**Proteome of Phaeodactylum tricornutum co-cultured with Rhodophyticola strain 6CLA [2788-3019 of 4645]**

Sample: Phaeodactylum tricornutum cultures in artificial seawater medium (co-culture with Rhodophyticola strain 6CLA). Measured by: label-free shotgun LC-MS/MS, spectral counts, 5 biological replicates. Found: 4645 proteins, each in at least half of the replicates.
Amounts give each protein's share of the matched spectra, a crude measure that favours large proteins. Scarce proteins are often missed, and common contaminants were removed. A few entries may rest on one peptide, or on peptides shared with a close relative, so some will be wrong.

rank	id	name	share (ppm)	seen_in
2788	YP_874373.1	hypothetical protein PhtrCp016 (chloroplast)	56	5/5
2789	Phatr3_J33952.p1	Predicted protein {ECO:0000313	56	5/5
2790	Phatr3_J7525.p1	Predicted protein {ECO:0000313	56	5/5
2791	Phatr3_J55004.p1	Glucoamylase {ECO:0000313	56	5/5
2792	Phatr3_J40783.p1	Predicted protein {ECO:0000313	56	5/5
2793	Phatr3_J39093.p1	Predicted protein {ECO:0000313	56	5/5
2794	Phatr3_EG00152.p1		56	5/5
2795	Phatr3_J34014.p1	Predicted protein {ECO:0000313	56	5/5
2796	Phatr3_J45393.p1	Predicted protein {ECO:0000313	56	5/5
2797	Phatr3_J17344.p1	Xanthine/uracil permease {ECO:0000313	56	5/5
2798	Phatr3_J31991.p1	Predicted protein {ECO:0000313	56	5/5
2799	Phatr3_J39243.p1	Predicted protein {ECO:0000313	56	5/5
2800	Phatr3_J50303.p1	Autophagy-related protein {ECO:0000256	56	5/5
2801	Phatr3_J47141.p1	Predicted protein {ECO:0000313	56	5/5
2802	Phatr3_J228.p1		56	5/5
2803	Phatr3_J44679.p1	Predicted protein {ECO:0000313	56	5/5
2804	Phatr3_J9342.p1	Predicted protein {ECO:0000313	56	5/5
2805	Phatr3_J42169.p1	Serine/threonine-protein phosphatase {ECO:0000256	56	5/5
2806	GLRXM1	Glutaredoxin {ECO:0000313	56	5/5
2807	Phatr3_J34247.p1	Predicted protein {ECO:0000313	56	5/5
2808	UBC1	Ubiquitin-conjugating enzyme 1 {ECO:0000313	56	5/5
2809	Phatr3_draftJ278.p1	Predicted protein {ECO:0000313	56	5/5
2810	Phatr3_J47001.p1	Predicted protein {ECO:0000313	56	4/5
2811	Phatr3_J44779.p1	Predicted protein {ECO:0000313	56	5/5
2812	2746671130	Ga0206392_3382 putative cold-shock DNA-binding protein [uncultured Rhodobacteriaceae sp. PT6CLA]	56	5/5
2813	Phatr3_J46423.p1	Predicted protein {ECO:0000313	55	5/5
2814	Phatr3_J7358.p1	Predicted protein {ECO:0000313	55	5/5
2815	Phatr3_J26387.p1	Predicted protein {ECO:0000313	55	5/5
2816	Phatr3_J41071.p1	Predicted protein {ECO:0000313	55	5/5
2817	Phatr3_J42547.p1	Predicted protein {ECO:0000313	55	5/5
2818	2746669635	Ga0206392_1887 LSU ribosomal protein L19P [uncultured Rhodobacteriaceae sp. PT6CLA]	55	5/5
2819	Phatr3_J14849.p1	Predicted protein {ECO:0000313	55	5/5
2820	Phatr3_J55046.p1	DNA binding protein {ECO:0000313	55	5/5
2821	Phatr3_J47797.p1	Predicted protein {ECO:0000313	55	5/5
2822	2746670647	Ga0206392_2899 SSU ribosomal protein S12P [uncultured Rhodobacteriaceae sp. PT6CLA]	55	5/5
2823	Phatr3_J49956.p1	Predicted protein {ECO:0000313	55	5/5
2824	Phatr3_draftJ1691.p1	Predicted protein {ECO:0000313	55	5/5
2825	Phatr3_J32218.p1	Predicted protein {ECO:0000313	55	5/5
2826	Phatr3_J12614.p1	Predicted protein {ECO:0000313	55	5/5
2827	Phatr3_EG00155.p1		55	5/5
2828	CUL1_1	CULlin protein 3 {ECO:0000313	55	5/5
2829	2746668801	Ga0206392_1053 peptide/nickel transport system substrate-binding protein [uncultured Rhodobacteriaceae sp. PT6CLA]	55	5/5
2830	Phatr3_J35971.p1	Predicted protein {ECO:0000313	55	4/5
2831	2746670730	Ga0206392_2982 tripartite ATP-independent transporter DctP family solute receptor [uncultured Rhodobacteriaceae sp. PT6CLA]	55	5/5
2832	Phatr3_J1690.p1	Predicted protein {ECO:0000313	55	5/5
2833	Phatr3_J38325.p1	Predicted protein {ECO:0000313	55	5/5
2834	PAP-FIBRILLIN-1	Predicted protein {ECO:0000313	55	5/5
2835	rpl16	Large ribosomal subunit protein uL16c	55	5/5
2836	Phatr3_J43693.p1	Predicted protein {ECO:0000313	55	5/5
2837	Phatr3_J17885.p1	Predicted protein {ECO:0000313	55	5/5
2838	Phatr3_EG01987.p1		55	5/5
2839	Phatr3_J43205.p1	Predicted protein {ECO:0000313	55	5/5
2840	2746670655	Ga0206392_2907 LSU ribosomal protein L23P [uncultured Rhodobacteriaceae sp. PT6CLA]	55	5/5
2841	Phatr3_J49486.p1	D-glucono-1,5-lactone lactonohydrolase {ECO:0000313	55	5/5
2842	Phatr3_J46440.p1	Predicted protein {ECO:0000313	55	5/5
2843	Phatr3_J48173.p1	Predicted protein {ECO:0000313	55	5/5
2844	Phatr3_J47270.p1	Predicted protein {ECO:0000313	55	5/5
2845	Phatr3_J45287.p1	Predicted protein {ECO:0000313	55	5/5
2846	ALBINO3	Predicted protein {ECO:0000313	55	5/5
2847	Phatr3_J44401.p1	Predicted protein {ECO:0000313	55	5/5
2848	Phatr3_J43746.p1		55	5/5
2849	Phatr3_J49974.p1	Predicted protein {ECO:0000313	55	4/5
2850	Phatr3_J46513.p1	Predicted protein {ECO:0000313	55	5/5
2851	Phatr3_draftJ310.p1	Predicted protein {ECO:0000313	55	5/5
2852	Phatr3_J12807.p1	Predicted protein {ECO:0000313	55	5/5
2853	Phatr3_J9277.p1	Predicted protein {ECO:0000313	55	5/5
2854	H2A-M2	Histone H2A {ECO:0000256	55	5/5
2855	Phatr3_J12577.p1		55	4/5
2856	Phatr3_J50806.p1	Predicted protein {ECO:0000313	52	5/5
2857	Phatr3_J42690.p1	Predicted protein {ECO:0000313	52	5/5
2858	Phatr3_J36529.p1	Predicted protein {ECO:0000313	52	5/5
2859	rpoC2	DNA-directed RNA polymerase subunit beta''	52	5/5
2860	Phatr3_J14553.p1		52	5/5
2861	Phatr3_EG01640.p1		52	5/5
2862	Phatr3_J36006.p1	Predicted protein {ECO:0000313	52	4/5
2863	2746670660	Ga0206392_2912 SSU ribosomal protein S3P [uncultured Rhodobacteriaceae sp. PT6CLA]	52	5/5
2864	Phatr3_J45565.p1	Predicted protein {ECO:0000313	52	5/5
2865	Phatr3_EG00862.p1		52	5/5
2866	Phatr3_J49545.p1	Predicted protein {ECO:0000313	52	5/5
2867	Phatr3_J46064.p1	Predicted protein {ECO:0000313	52	5/5
2868	HSP20A	Heat shock protein Hsp20 {ECO:0000313	52	4/5
2869	Phatr3_J48086.p1	Predicted protein {ECO:0000313	52	5/5
2870	Phatr3_J11318.p1	Predicted protein {ECO:0000313	52	5/5
2871	2746671004	Ga0206392_3256 F-type H+-transporting ATPase subunit gamma [uncultured Rhodobacteriaceae sp. PT6CLA]	52	5/5
2872	Phatr3_J45403.p1	Predicted protein {ECO:0000313	52	5/5
2873	2746669641	Ga0206392_1893 peptide/nickel transport system substrate-binding protein [uncultured Rhodobacteriaceae sp. PT6CLA]	52	4/5
2874	Phatr3_J20318.p1	Predicted protein {ECO:0000313	51	5/5
2875	Phatr3_J43438.p1	Predicted protein {ECO:0000313	51	5/5
2876	Phatr3_J8975.p1	Glycerol-3-phosphate dehydrogenase	51	5/5
2877	Phatr3_J40891.p1	Predicted protein {ECO:0000313	51	5/5
2878	Phatr3_J20460.p1	Predicted protein {ECO:0000313	51	5/5
2879	Phatr3_J44234.p1	Predicted protein {ECO:0000313	51	5/5
2880	Phatr3_J50535.p1	Predicted protein {ECO:0000313	51	5/5
2881	Phatr3_J51407.p1		51	5/5
2882	Phatr3_EG01442.p1		51	5/5
2883	2746668620	Ga0206392_0872 hypothetical protein [uncultured Rhodobacteriaceae sp. PT6CLA]	51	5/5
2884	Phatr3_draftJ1812.p1	Predicted protein {ECO:0000313	51	5/5
2885	Phatr3_J46068.p1	Predicted protein {ECO:0000313	51	5/5
2886	Phatr3_J47182.p1	Predicted protein {ECO:0000313	51	5/5
2887	Phatr3_J49189.p1	Predicted protein {ECO:0000313	51	5/5
2888	ZEP2	Precursor of protein zeaxanthin epoxidase-like protein {ECO:0000313	51	5/5
2889	Phatr3_J16357.p1	Predicted protein {ECO:0000313	51	5/5
2890	Phatr3_J38362.p1	2-isopropylmalate synthase {ECO:0000313	51	5/5
2891	Phatr3_J45764.p1	Predicted protein {ECO:0000313	51	5/5
2892	FAO1	Peroxisomal bifunctional enzyme {ECO:0000313	51	5/5
2893	Phatr3_J44887.p1	Predicted protein {ECO:0000313	51	5/5
2894	SKP1_3	S-phase kinase-associated protein {ECO:0000313	51	5/5
2895	Phatr3_J10902.p1	Predicted protein {ECO:0000313	51	4/5
2896	2746669344	Ga0206392_1596 oligopeptide transport system ATP-binding protein [uncultured Rhodobacteriaceae sp. PT6CLA]	51	5/5
2897	Phatr3_EG01051.p1		51	4/5
2898	Phatr3_EG02549.p1	Predicted protein {ECO:0000313	51	5/5
2899	Phatr3_J49453.p1	Predicted protein {ECO:0000313	51	5/5
2900	Phatr3_EG02615.p1	Predicted protein {ECO:0000313	51	5/5
2901	Phatr3_J14177.p1	Predicted protein {ECO:0000313	51	5/5
2902	Phatr3_EG00577.p1		51	5/5
2903	Phatr3_J13520.p1	Predicted protein {ECO:0000313	51	5/5
2904	Phatr3_J42274.p1	Predicted protein {ECO:0000313	51	5/5
2905	Phatr3_J44703.p1	Predicted protein {ECO:0000313	51	5/5
2906	Phatr3_J54528.p1	Enoyl-coa hydratase {ECO:0000313	51	5/5
2907	Phatr3_J8518.p1	Predicted protein {ECO:0000313	51	5/5
2908	Phatr3_J46277.p1	Predicted protein {ECO:0000313	51	5/5
2909	Phatr3_J8663.p1	Predicted protein {ECO:0000313	51	5/5
2910	Phatr3_J18911.p1	Aspartate--ammonia ligase {ECO:0000313	51	5/5
2911	Phatr3_J48827.p1	Predicted protein {ECO:0000313	51	5/5
2912	Phatr3_J50289.p1	Predicted protein {ECO:0000313	51	5/5
2913	Phatr3_J22247.p1	Serine/threonine-protein phosphatase {ECO:0000256	51	5/5
2914	Phatr3_J16125.p1	Predicted protein {ECO:0000313	51	5/5
2915	Phatr3_J44776.p1	Predicted protein {ECO:0000313	51	5/5
2916	Phatr3_J41518.p1	Predicted protein {ECO:0000313	51	5/5
2917	Phatr3_J14850.p1		51	5/5
2918	2746668950	Ga0206392_1202 NitT/TauT family transport system substrate-binding protein [uncultured Rhodobacteriaceae sp. PT6CLA]	51	5/5
2919	ADY18518.1	ribosomal protein S7 (mitochondrion)	51	5/5
2920	CDKA1	Predicted protein {ECO:0000313	51	5/5
2921	Phatr3_J9161.p1	Predicted protein {ECO:0000313	51	5/5
2922	Phatr3_J46850.p1	Predicted protein {ECO:0000313	51	5/5
2923	Phatr3_J47721.p1	Predicted protein {ECO:0000313	51	5/5
2924	Phatr3_J31741.p1	Predicted protein {ECO:0000313	51	5/5
2925	Phatr3_J47966.p1	Predicted protein {ECO:0000313	51	5/5
2926	Phatr3_J45376.p1	Predicted protein {ECO:0000313	51	5/5
2927	Phatr3_J43336.p1	Predicted protein {ECO:0000313	51	5/5
2928	2746668695	Ga0206392_0947 hypothetical protein [uncultured Rhodobacteriaceae sp. PT6CLA]	51	4/5
2929	Phatr3_J40435.p1	Predicted protein {ECO:0000313	51	5/5
2930	Phatr3_J7961.p1	Predicted protein {ECO:0000313	51	5/5
2931	Phatr3_J47562.p1	Predicted protein {ECO:0000313	51	5/5
2932	Phatr3_J35659.p1	Predicted protein {ECO:0000313	51	5/5
2933	Phatr3_J48179.p1	Predicted protein {ECO:0000313	51	5/5
2934	ADY18499.1	NADH dehydrogenase subunit 6 (mitochondrion)	51	5/5
2935	Phatr3_J12740.p1	Predicted protein {ECO:0000313	51	5/5
2936	Phatr3_J47510.p1	Predicted protein {ECO:0000313	51	5/5
2937	Phatr3_J17936.p1	Predicted protein {ECO:0000313	51	5/5
2938	Phatr3_J45140.p1	Predicted protein {ECO:0000313	51	5/5
2939	Phatr3_EG02398.p1	Predicted protein {ECO:0000313	50	5/5
2940	2746671345	Ga0206392_3597 5-deoxyglucuronate isomerase [uncultured Rhodobacteriaceae sp. PT6CLA]	50	4/5
2941	Phatr3_J9634.p1	Predicted protein {ECO:0000313	50	5/5
2942	Phatr3_J37078.p1	Predicted protein {ECO:0000313	50	5/5
2943	Phatr3_J54586.p1	Putative uncharacterized protein {ECO:0000313	50	5/5
2944	Phatr3_J45698.p1	Predicted protein {ECO:0000313	50	5/5
2945	Phatr3_J37958.p1	Predicted protein {ECO:0000313	50	5/5
2946	Phatr3_J35416.p1	Predicted protein {ECO:0000313	50	5/5
2947	Phatr3_J46613.p1	Predicted protein {ECO:0000313	50	5/5
2948	Phatr3_J45364.p1	Predicted protein {ECO:0000313	50	5/5
2949	2746668039	Ga0206392_0291 carbon-monoxide dehydrogenase small subunit [uncultured Rhodobacteriaceae sp. PT6CLA]	50	5/5
2950	2746671117	Ga0206392_3369 protein translocase subunit yajC [uncultured Rhodobacteriaceae sp. PT6CLA]	50	5/5
2951	Phatr3_EG00560.p1		50	5/5
2952	Phatr3_J50195.p1	Predicted protein {ECO:0000313	50	5/5
2953	Phatr3_J21207.p1	Predicted protein {ECO:0000313	50	5/5
2954	Phatr3_J259.p1	Predicted protein {ECO:0000313	47	5/5
2955	Phatr3_J39357.p1	Predicted protein {ECO:0000313	47	5/5
2956	Phatr3_J47986.p1	Predicted protein {ECO:0000313	47	5/5
2957	Phatr3_J768.p1		47	5/5
2958	Phatr3_J10972.p1	Predicted protein {ECO:0000313	47	5/5
2959	Phatr3_J50045.p1		47	5/5
2960	Phatr3_EG01420.p1		47	5/5
2961	Phatr3_J48430.p1	Predicted protein {ECO:0000313	47	5/5
2962	Phatr3_J44174.p1	5'-Nucleotidase or metallophosphoesterase {ECO:0000313	47	5/5
2963	Phatr3_EG01803.p1		47	5/5
2964	Phatr3_J50132.p1	Predicted protein {ECO:0000313	47	5/5
2965	Phatr3_J54219.p1		47	5/5
2966	Phatr3_J48917.p1	Predicted protein {ECO:0000313	47	5/5
2967	Phatr3_J32132.p1	Predicted protein {ECO:0000313	47	5/5
2968	Phatr3_J1990.p1	Predicted protein {ECO:0000313	47	5/5
2969	Phatr3_J12729.p1	Predicted protein {ECO:0000313	47	5/5
2970	Phatr3_J32733.p1	Predicted protein {ECO:0000313	47	5/5
2971	Phatr3_J27447.p1	Predicted protein {ECO:0000313	47	5/5
2972	Phatr3_J13175.p1	Predicted protein {ECO:0000313	47	4/5
2973	2746669000	Ga0206392_1252 uncharacterized protein (DUF427 family) [uncultured Rhodobacteriaceae sp. PT6CLA]	47	5/5
2974	CUL1_2	CULlin protein 4 {ECO:0000313	47	5/5
2975	Phatr3_EG02270.p1	Predicted protein {ECO:0000313	47	5/5
2976	Phatr3_EG02291.p1	Predicted protein {ECO:0000313	47	5/5
2977	Phatr3_J29223.p1	Predicted protein {ECO:0000313	47	5/5
2978	Phatr3_draftJ1540.p1	Putative uncharacterized protein {ECO:0000313	47	5/5
2979	2746670984	Ga0206392_3236 catalase-peroxidase [uncultured Rhodobacteriaceae sp. PT6CLA]	47	4/5
2980	Phatr3_EG00761.p1		47	5/5
2981	Phatr3_J43213.p1	Predicted protein {ECO:0000313	47	5/5
2982	Phatr3_J48464.p1	Predicted protein {ECO:0000313	47	5/5
2983	Phatr3_J7293.p1	Predicted protein {ECO:0000313	47	4/5
2984	Phatr3_J39635.p1	Predicted protein {ECO:0000313	47	5/5
2985	Phatr3_J46160.p1	Predicted protein {ECO:0000313	47	5/5
2986	Phatr3_J29983.p1	Predicted protein {ECO:0000313	47	4/5
2987	Phatr3_J25422.p1	Predicted protein {ECO:0000313	47	5/5
2988	Phatr3_J45352.p1	Predicted protein {ECO:0000313	47	5/5
2989	2746670673	Ga0206392_2925 LSU ribosomal protein L18P [uncultured Rhodobacteriaceae sp. PT6CLA]	47	5/5
2990	Phatr3_J42851.p1	Predicted protein {ECO:0000313	47	5/5
2991	Phatr3_J31436.p1	Predicted protein {ECO:0000313	47	5/5
2992	Phatr3_J4741.p1	Predicted protein {ECO:0000313	47	4/5
2993	Phatr3_J16036.p1	Predicted protein {ECO:0000313	47	5/5
2994	YP_874488.1	photosystem II protein Y (chloroplast)	47	5/5
2995	Phatr3_J19762.p1	Predicted protein {ECO:0000313	47	5/5
2996	Phatr3_J47408.p1	Predicted protein {ECO:0000313	46	5/5
2997	Phatr3_J47080.p1	Predicted protein {ECO:0000313	46	5/5
2998	Phatr3_J10925.p1	Predicted protein {ECO:0000313	46	5/5
2999	Phatr3_J37492.p1	Predicted protein {ECO:0000313	46	5/5
3000	Phatr3_J48529.p1	Predicted protein {ECO:0000313	46	5/5
3001	Phatr3_J13237.p1	Predicted protein {ECO:0000313	46	5/5
3002	Phatr3_J13777.p1	Predicted protein {ECO:0000313	46	5/5
3003	2746669339	Ga0206392_1591 hippurate hydrolase [uncultured Rhodobacteriaceae sp. PT6CLA]	46	5/5
3004	Phatr3_J13254.p1	Sulfhydryl oxidase {ECO:0000256	46	5/5
3005	Phatr3_J5512.p1	Predicted protein {ECO:0000313	46	5/5
3006	Phatr3_J30461.p1	Predicted protein {ECO:0000313	46	5/5
3007	Phatr3_J48977.p1	Predicted protein {ECO:0000313	46	5/5
3008	Phatr3_J47263.p1	Predicted protein {ECO:0000313	46	5/5
3009	Phatr3_J47005.p1	Predicted protein {ECO:0000313	46	5/5
3010	Phatr3_J35974.p1	Predicted protein {ECO:0000313	46	5/5
3011	2746670391	Ga0206392_2643 sulfopyruvate decarboxylase subunit beta [uncultured Rhodobacteriaceae sp. PT6CLA]	46	5/5
3012	Phatr3_J35461.p1	Predicted protein {ECO:0000313	46	5/5
3013	Phatr3_J32869.p1		46	5/5
3014	Phatr3_J14356.p1	Predicted protein {ECO:0000313	46	5/5
3015	Phatr3_J46867.p1	Predicted protein {ECO:0000313	46	5/5
3016	Phatr3_J47280.p1	Predicted protein {ECO:0000313	46	5/5
3017	Phatr3_EG02300.p1	Predicted protein {ECO:0000313	46	5/5
3018	TRX-M	Thioredoxin m {ECO:0000313	46	5/5
3019	2746670336	Ga0206392_2588 adenosylhomocysteinase [uncultured Rhodobacteriaceae sp. PT6CLA]	46	4/5